== Felis catus EIF4B, RRM domain-containing protein ==

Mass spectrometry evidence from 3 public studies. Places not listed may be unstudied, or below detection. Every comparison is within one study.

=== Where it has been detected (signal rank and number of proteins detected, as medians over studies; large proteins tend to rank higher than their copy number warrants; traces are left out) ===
  brain — #910 of 1300 (1 study)
  renal cortex — #1400 of 2600 (1 study)
  skeletal muscle — #1300 of 2100 (1 study)